Protein content of Percoll-purified liver mitochondria from wild-type mice (rows 1–166 of 2002)

Mitochondria were isolated from the livers of wild-type control mice by differential centrifugation followed by Percoll gradient purification, then analysed by TMT-labelled quantitative proteomics. The controls were littermates of mice overexpressing TFAM, a protein that packages mitochondrial DNA into nucleoids and controls how much of it is present and expressed.

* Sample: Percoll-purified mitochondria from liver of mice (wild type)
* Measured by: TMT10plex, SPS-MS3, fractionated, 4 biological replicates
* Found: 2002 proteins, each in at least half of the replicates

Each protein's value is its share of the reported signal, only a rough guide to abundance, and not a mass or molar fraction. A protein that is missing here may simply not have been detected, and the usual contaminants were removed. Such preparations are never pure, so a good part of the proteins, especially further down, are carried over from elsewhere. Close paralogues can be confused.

* Hspd1, 60 kDa heat shock protein, mitochondrial [P63038]	4.2%, known location: mitochondrion
* Cps1, Carbamoyl-phosphate synthase [ammonia], mitochondrial [Q8C196]	1.7%, known location: mitochondrion and nucleus
* Cat, Catalase [P24270]	1.5%, known location: peroxisome
* Hspa9, Stress-70 protein, mitochondrial [P38647]	1.5%, known location: mitochondrion and nucleus
* Slirp, SRA stem-loop-interacting RNA-binding protein, mitochondrial [Q9D8T7]	1.3%, known location: mitochondrion and nucleus
* Kgd4, Alpha-ketoglutarate dehydrogenase component 4 [Q9CQX8]	1.3%, known location: mitochondrion
* Atp5f1a, ATP synthase F(1) complex subunit alpha, mitochondrial [Q03265]	1.2%, known location: mitochondrion and cell membrane
* Atp5po, ATP synthase peripheral stalk subunit OSCP, mitochondrial [Q9DB20]	0.99%, known location: mitochondrion
* Fdx1, Adrenodoxin, mitochondrial [P46656]	0.92%, known location: mitochondrion
* Glud1, Glutamate dehydrogenase 1, mitochondrial [P26443]	0.91%, known location: mitochondrion and endoplasmic reticulum
* Cox5a, Cytochrome c oxidase subunit 5A, mitochondrial [P12787]	0.88%, known location: mitochondrion
* Atp5pd, ATP synthase peripheral stalk subunit d, mitochondrial [Q9DCX2]	0.85%, known location: mitochondrion
* Etfb, Electron transfer flavoprotein subunit beta [Q9DCW4]	0.8%, known location: mitochondrion
* Uqcrb, Cytochrome b-c1 complex subunit 7 [Q9D855]	0.78%, known location: mitochondrion
* Scp2, Sterol carrier protein 2 [P32020]	0.76%, known location: cytoplasm and peroxisome
* Acaa2, 3-ketoacyl-CoA thiolase, mitochondrial [Q8BWT1]	0.72%, known location: mitochondrion
* Echs1, Enoyl-CoA hydratase, mitochondrial [Q8BH95]	0.7%, known location: mitochondrion
* Rpl26, Large ribosomal subunit protein uL24 [P61255]	0.68%, known location: cytoplasm
* Rpl13, Large ribosomal subunit protein eL13 [P47963]	0.67%, known location: cytoplasm
* Aldh4a1, Delta-1-pyrroline-5-carboxylate dehydrogenase, mitochondrial [Q8CHT0]	0.67%, known location: mitochondrion
* Hadha, Trifunctional enzyme subunit alpha, mitochondrial [Q8BMS1]	0.6%, known location: mitochondrion
* Atp5me, ATP synthase F(0) complex subunit e, mitochondrial [Q06185]	0.59%, known location: mitochondrion
* Ndufa7, NADH dehydrogenase [ubiquinone] 1 alpha subcomplex subunit 7 [Q9Z1P6]	0.57%, known location: mitochondrion
* Acat1, Acetyl-CoA acetyltransferase, mitochondrial [Q8QZT1]	0.57%, known location: mitochondrion
* Ndufa2, NADH dehydrogenase [ubiquinone] 1 alpha subcomplex subunit 2 [Q9CQ75]	0.56%, known location: mitochondrion
* Mrpl14, Large ribosomal subunit protein uL14m [Q9D1I6]	0.56%, known location: mitochondrion
* Pc, Pyruvate carboxylase, mitochondrial [Q05920]	0.55%, known location: mitochondrion
* Suclg1, Succinate--CoA ligase [ADP/GDP-forming] subunit alpha, mitochondrial [Q9WUM5]	0.51%, known location: mitochondrion
* Chchd3, MICOS complex subunit Mic19 [Q9CRB9]	0.5%, known location: mitochondrion and cytoplasm
* Hagh, Hydroxyacylglutathione hydrolase, mitochondrial [Q99KB8]	0.49%, known location: mitochondrion and cytoplasm
* Dld, Dihydrolipoyl dehydrogenase, mitochondrial [O08749]	0.49%, known location: mitochondrion and nucleus
* Cox6c, Cytochrome c oxidase subunit 6C [Q9CPQ1]	0.47%, known location: mitochondrion
* Ldhd, Probable D-lactate dehydrogenase, mitochondrial [Q7TNG8]	0.46%, known location: mitochondrion
* P4hb, Protein disulfide-isomerase [P09103]	0.45%, known location: endoplasmic reticulum and melanosome
* Uqcrq, Cytochrome b-c1 complex subunit 8 [Q9CQ69]	0.43%, known location: mitochondrion
* Uqcrh, Cytochrome b-c1 complex subunit 6, mitochondrial [P99028]	0.39%, known location: mitochondrion
* Aass, Alpha-aminoadipic semialdehyde synthase, mitochondrial [Q99K67]	0.38%, known location: mitochondrion
* Atp5f1b, ATP synthase F(1) complex catalytic subunit beta, mitochondrial [P56480]	0.38%, known location: mitochondrion
* Eci1, Enoyl-CoA delta isomerase 1, mitochondrial [P42125]	0.38%, known location: mitochondrion
* Rpl8, Large ribosomal subunit protein uL2 [P62918]	0.37%, known location: cytoplasm
* Rpl24, Large ribosomal subunit protein eL24 [Q8BP67]	0.36%, known location: cytoplasm
* Rpl31, Large ribosomal subunit protein eL31 [P62900]	0.36%, known location: cytoplasm
* Hspe1, 10 kDa heat shock protein, mitochondrial [Q64433]	0.35%, known location: mitochondrion
* Cmc2, COX assembly mitochondrial protein 2 homolog [Q8K199]	0.34%, known location: mitochondrion
* Tufm, Elongation factor Tu, mitochondrial [Q8BFR5]	0.34%, known location: mitochondrion
* Acaa1a, 3-ketoacyl-CoA thiolase A, peroxisomal [Q921H8]	0.33%, known location: peroxisome
* Mrpl57, Large ribosomal subunit protein mL63 [Q9CQF8]	0.33%, known location: mitochondrion
* Pcca, Propionyl-CoA carboxylase alpha chain, mitochondrial [Q91ZA3]	0.33%, known location: mitochondrion
* Suclg2, Succinate--CoA ligase [GDP-forming] subunit beta, mitochondrial [Q9Z2I8]	0.33%, known location: mitochondrion
* Ndufb10, NADH dehydrogenase [ubiquinone] 1 beta subcomplex subunit 10 [Q9DCS9]	0.33%, known location: mitochondrion
* Ndufs6, NADH dehydrogenase [ubiquinone] iron-sulfur protein 6, mitochondrial [P52503]	0.32%, known location: mitochondrion
* Ak2, Adenylate kinase 2, mitochondrial [Q9WTP6]	0.32%, known location: mitochondrion
* Mrpl43, Large ribosomal subunit protein mL43 [Q99N89]	0.32%, known location: mitochondrion
* Mrps28, Small ribosomal subunit protein bS1m [Q9CY16]	0.31%, known location: mitochondrion
* Hspa5, Endoplasmic reticulum chaperone BiP [P20029]	0.31%, known location: endoplasmic reticulum and melanosome
* Myh9, Myosin-9 [Q8VDD5]	0.31%, known location: cytoplasm and cytoskeleton
* Cox4i1, Cytochrome c oxidase subunit 4 isoform 1, mitochondrial [P19783]	0.31%, known location: mitochondrion
* Mdh2, Malate dehydrogenase, mitochondrial [P08249]	0.3%, known location: mitochondrion
* Uqcrc2, Cytochrome b-c1 complex subunit 2, mitochondrial [Q9DB77]	0.29%, known location: mitochondrion
* Rpl30, Large ribosomal subunit protein eL30 [P62889]	0.28%, known location: cytoplasm
* Pdia4, Protein disulfide-isomerase A4 [P08003]	0.28%, known location: endoplasmic reticulum and melanosome
* Mrpl58, Large ribosomal subunit protein mL62 [Q8R035]	0.28%, known location: mitochondrion
* Uqcrfs1, Cytochrome b-c1 complex subunit Rieske, mitochondrial [Q9CR68]	0.28%, known location: mitochondrion
* Ech1, Delta(3,5)-Delta(2,4)-dienoyl-CoA isomerase, mitochondrial [O35459]	0.27%, known location: mitochondrion and peroxisome
* Hadhb, Trifunctional enzyme subunit beta, mitochondrial [Q99JY0]	0.27%, known location: mitochondrion and endoplasmic reticulum
* Apoa1, Apolipoprotein A-I [Q00623]	0.27%, known location: secreted
* Gadd45gip1, Large ribosomal subunit protein mL64 [Q9CR59]	0.26%, known location: mitochondrion and nucleus
* Aifm1, Apoptosis-inducing factor 1, mitochondrial [Q9Z0X1]	0.26%, known location: mitochondrion and cytoplasm
* Rpl28, Large ribosomal subunit protein eL28 [P41105]	0.26%, known location: cytoplasm
* Hsd17b4, Peroxisomal multifunctional enzyme type 2 [P51660]	0.26%, known location: peroxisome
* Acadvl, Very long-chain specific acyl-CoA dehydrogenase, mitochondrial [P50544]	0.26%, known location: mitochondrion
* Ivd, Isovaleryl-CoA dehydrogenase, mitochondrial [Q9JHI5]	0.26%, known location: mitochondrion
* Etfa, Electron transfer flavoprotein subunit alpha, mitochondrial [Q99LC5]	0.25%, known location: mitochondrion
* Aldh6a1, Methylmalonate-semialdehyde/malonate-semialdehyde dehydrogenase [acylating], mitochondrial [Q9EQ20]	0.25%, known location: mitochondrion
* Got2, Aspartate aminotransferase, mitochondrial [P05202]	0.25%, known location: mitochondrion and cell membrane
* Acox1, Peroxisomal acyl-coenzyme A oxidase 1 [Q9R0H0]	0.25%, known location: peroxisome
* Atp5f1d, ATP synthase F(1) complex subunit delta, mitochondrial [Q9D3D9]	0.25%, known location: mitochondrion
* Hsp90b1, Endoplasmin [P08113]	0.25%, known location: endoplasmic reticulum and sarcoplasmic reticulum lumen
* Bhmt, Betaine--homocysteine S-methyltransferase 1 [O35490]	0.25%, known location: cytoplasm and cytosol
* Rpl21, Large ribosomal subunit protein eL21 [O09167]	0.25%, known location: cytoplasm and cytosol
* Immt, MICOS complex subunit Mic60 [Q8CAQ8]	0.24%, known location: mitochondrion
* Krt18, Keratin, type I cytoskeletal 18 [P05784]	0.24%, known location: nucleus and cytoplasm
* Hdlbp, Vigilin [Q8VDJ3]	0.24%, known location: cytoplasm and nucleus
* Acadl, Long-chain specific acyl-CoA dehydrogenase, mitochondrial [P51174]	0.24%, known location: mitochondrion
* Hmgcs2, Hydroxymethylglutaryl-CoA synthase, mitochondrial [P54869]	0.23%, known location: mitochondrion
* Cct6a, T-complex protein 1 subunit zeta [P80317]	0.23%, known location: cytoplasm
* Tln1, Talin-1 [P26039]	0.23%, known location: cell projection and ruffle membrane
* Pgam5, Serine/threonine-protein phosphatase PGAM5, mitochondrial [Q8BX10]	0.23%, known location: mitochondrion
* Rpl37a, Large ribosomal subunit protein eL43 [P61514]	0.22%, known location: cytoplasm
* Nnt, NAD(P) transhydrogenase, mitochondrial [Q61941]	0.22%, known location: mitochondrion
* H4c1, Histone H4 [P62806]	0.22%, known location: nucleus and chromosome
* Chdh, Choline dehydrogenase, mitochondrial [Q8BJ64]	0.22%, known location: mitochondrion
* Aldh2, Aldehyde dehydrogenase, mitochondrial [P47738]	0.22%, known location: mitochondrion
* Ndufs5, NADH dehydrogenase [ubiquinone] iron-sulfur protein 5 [Q99LY9]	0.22%, known location: mitochondrion
* Rpl4, Large ribosomal subunit protein uL4 [Q9D8E6]	0.21%, known location: cytoplasm
* Rpl6, Large ribosomal subunit protein eL6 [P47911]	0.21%, known location: cytoplasm and cytosol
* Fga, Fibrinogen alpha chain [E9PV24]	0.21%, known location: secreted
* Pdia3, Protein disulfide-isomerase A3 [P27773]	0.21%, known location: endoplasmic reticulum and melanosome
* Rpl29, Large ribosomal subunit protein eL29 [P47915]	0.21%, known location: cytoplasm
* Hyou1, Hypoxia up-regulated protein 1 [Q9JKR6]	0.21%, known location: endoplasmic reticulum
* Bckdha, 2-oxoisovalerate dehydrogenase subunit alpha, mitochondrial [P50136]	0.2%, known location: mitochondrion
* Cald1, Caldesmon 1 [E9QA16]	0.2%
* Gcdh, Glutaryl-CoA dehydrogenase, mitochondrial [Q60759]	0.2%, known location: mitochondrion
* Cox5b, Cytochrome c oxidase subunit 5B, mitochondrial [P19536]	0.2%, known location: mitochondrion
* Timm44, Mitochondrial import inner membrane translocase subunit TIM44 [O35857]	0.2%, known location: mitochondrion
* Actg1/Actb, Actin, cytoplasmic 2 [P63260]	0.2%, known location: cytoplasm and cytoskeleton
* Oat, Ornithine aminotransferase, mitochondrial [P29758]	0.19%, known location: mitochondrion
* Rpl36, Large ribosomal subunit protein eL36 [P47964]	0.19%, known location: cytoplasm and cytosol
* Phb2, Prohibitin-2 [O35129]	0.19%, known location: mitochondrion and cytoplasm
* Otc, Ornithine transcarbamylase, mitochondrial [P11725]	0.18%, known location: mitochondrion
* Gm4952, Glycine N-acyltransferase-like protein [Q5FW57]	0.18%, known location: mitochondrion
* Aco2, Aconitate hydratase, mitochondrial [Q99KI0]	0.18%, known location: mitochondrion
* Ssbp1, Single-stranded DNA-binding protein, mitochondrial [Q9CYR0]	0.18%, known location: mitochondrion
* Gatd3, Glutamine amidotransferase-like class 1 domain-containing protein 3, mitochondrial [Q9D172]	0.18%, known location: mitochondrion
* Uqcc3, Ubiquinol-cytochrome-c reductase complex assembly factor 3 [Q8K2T4]	0.18%, known location: mitochondrion
* Cox6b1, Cytochrome c oxidase subunit 6B1 [P56391]	0.18%, known location: mitochondrion
* Etfdh, Electron transfer flavoprotein-ubiquinone oxidoreductase, mitochondrial [Q921G7]	0.18%, known location: mitochondrion
* Rps21, Small ribosomal subunit protein eS21 [Q9CQR2]	0.18%, known location: cytoplasm and cytosol
* Sardh, Sarcosine dehydrogenase, mitochondrial [Q99LB7]	0.18%, known location: mitochondrion
* Acaa1b, 3-ketoacyl-CoA thiolase B, peroxisomal [Q8VCH0]	0.17%, known location: peroxisome
* Atp5pf, ATP synthase peripheral stalk subunit F6, mitochondrial [P97450]	0.17%, known location: mitochondrion
* Pdhx, Pyruvate dehydrogenase protein X component, mitochondrial [Q8BKZ9]	0.17%, known location: mitochondrion
* C3, Complement C3 [P01027]	0.17%, known location: secreted and cell surface
* Hmgcl, Hydroxymethylglutaryl-CoA lyase, mitochondrial [P38060]	0.17%, known location: mitochondrion and peroxisome
* Lonp2, Lon protease homolog 2, peroxisomal [Q9DBN5]	0.17%, known location: peroxisome
* Ppib, Peptidyl-prolyl cis-trans isomerase B [P24369]	0.17%, known location: endoplasmic reticulum and melanosome
* Plpbp, Pyridoxal phosphate homeostasis protein [Q9Z2Y8]	0.17%
* Dbt, Lipoamide acyltransferase component of branched-chain alpha-keto acid dehydrogenase complex, mitochondrial [P53395]	0.17%, known location: mitochondrion
* Eef1a1, Elongation factor 1-alpha 1 [P10126]	0.16%, known location: cytoplasm and nucleus
* Rpl17, Large ribosomal subunit protein uL22 [Q9CPR4]	0.16%, known location: cytoplasm
* Mccc1, Methylcrotonoyl-CoA carboxylase subunit alpha, mitochondrial [Q99MR8]	0.16%, known location: mitochondrion
* Mcee, Methylmalonyl-CoA epimerase, mitochondrial [Q9D1I5]	0.16%, known location: mitochondrion
* Fh, Fumarate hydratase, mitochondrial [P97807]	0.16%, known location: mitochondrion and cytoplasm
* Mtfr1l, Mitochondrial fission regulator 1-like [Q9CWE0]	0.16%, known location: mitochondrion
* Ppia, Peptidyl-prolyl cis-trans isomerase A [P17742]	0.16%, known location: cytoplasm and secreted
* Nit2, Omega-amidase NIT2 [Q9JHW2]	0.16%, known location: cytoplasm
* Mrpl24, Large ribosomal subunit protein uL24m [Q9CQ06]	0.15%, known location: mitochondrion
* Echdc3, Enoyl-CoA hydratase domain-containing protein 3, mitochondrial [Q9D7J9]	0.15%, known location: mitochondrion
* Mia2, Melanoma inhibitory activity protein 2 [Q91ZV0]	0.15%, known location: endoplasmic reticulum
* Lap3, Cytosol aminopeptidase [Q9CPY7]	0.15%, known location: cytoplasm
* Clpx, ATP-dependent clpX-like chaperone, mitochondrial [Q9JHS4]	0.15%, known location: mitochondrion
* Rpl32, Large ribosomal subunit protein eL32 [P62911]	0.15%, known location: cytoplasm
* Golgb1, Golgin B1 [E9PVZ8]	0.15%
* Ogdh, 2-oxoglutarate dehydrogenase complex component E1 [Q60597]	0.15%, known location: mitochondrion and nucleus
* Mtif3, Translation initiation factor IF-3, mitochondrial [Q9CZD5]	0.15%, known location: mitochondrion
* Rpl23a, Large ribosomal subunit protein uL23 [P62751]	0.15%, known location: cytoplasm and nucleus
* Uqcrc1, Cytochrome b-c1 complex subunit 1, mitochondrial [Q9CZ13]	0.15%, known location: mitochondrion
* Atp5f1c, ATP synthase F(1) complex subunit gamma, mitochondrial [Q91VR2]	0.15%, known location: mitochondrion
* Mrps23, Small ribosomal subunit protein mS23 [Q8VE22]	0.15%, known location: mitochondrion
* Mrpl55, Large ribosomal subunit protein mL55 [Q9CZ83]	0.15%, known location: mitochondrion
* Hsdl2, Hydroxysteroid dehydrogenase-like protein 2 [Q2TPA8]	0.15%, known location: peroxisome and mitochondrion
* Gpd2, Glycerol-3-phosphate dehydrogenase, mitochondrial [Q64521]	0.14%, known location: mitochondrion
* Agmat, Guanidino acid hydrolase, mitochondrial [A2AS89]	0.14%, known location: mitochondrion
* Flot1, Flotillin-1 [O08917]	0.14%, known location: cell membrane and endosome
* Afg3l2, Mitochondrial inner membrane m-AAA protease component AFG3L2 [Q8JZQ2]	0.14%, known location: mitochondrion
* Lasp1, LIM and SH3 domain protein 1 [Q61792]	0.14%, known location: cytoplasm and cell cortex
* Apool, MICOS complex subunit Mic27 [Q78IK4]	0.14%, known location: mitochondrion
* Mrpl2, Large ribosomal subunit protein uL2m [Q9D773]	0.14%, known location: mitochondrion
* Sucla2, Succinate--CoA ligase [ADP-forming] subunit beta, mitochondrial [Q9Z2I9]	0.14%, known location: mitochondrion
* Ak3, GTP:AMP phosphotransferase AK3, mitochondrial [Q9WTP7]	0.14%, known location: mitochondrion
* Rpl35, Large ribosomal subunit protein uL29 [Q6ZWV7]	0.13%, known location: cytoplasm
* Fam136a, Protein FAM136A [Q9CR98]	0.13%
* Rpl7a, Large ribosomal subunit protein eL8 [P12970]	0.13%, known location: cytoplasm
* Lonp1, Lon protease homolog, mitochondrial [Q8CGK3]	0.13%, known location: mitochondrion
* Shmt2, Serine hydroxymethyltransferase, mitochondrial [Q9CZN7]	0.13%, known location: mitochondrion and cytoplasm
* Pdha1, Pyruvate dehydrogenase E1 component subunit alpha, somatic form, mitochondrial [P35486]	0.13%, known location: mitochondrion

Mitochondrial matrix chaperones (Hspd1, Hspa9), the urea-cycle enzyme Cps1, ATP synthase subunits, respiratory chain subunits and fatty acid oxidation enzymes such as Acaa2, Echs1 and Hadha rank near the top, as expected for hepatocyte mitochondria. The ER protein Rrbp1, protein disulfide-isomerase, cytosolic ribosomal proteins and peroxisomal catalase are also prominent, so the preparation carries some endoplasmic reticulum and peroxisomes along with the mitochondria.